Glycosyltransferase (Os11g0599200) in Oryza sativa

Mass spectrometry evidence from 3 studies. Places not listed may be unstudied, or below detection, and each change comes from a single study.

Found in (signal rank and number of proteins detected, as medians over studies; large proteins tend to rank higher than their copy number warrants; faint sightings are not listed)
• leaf — #1600 of 7800 (3 studies, 940 to 2000)
• seed — #3400 of 6000 (1 study)

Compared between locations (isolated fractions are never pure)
• Oryza sativa; seed vs leaf: 6.6-fold lower (n=3)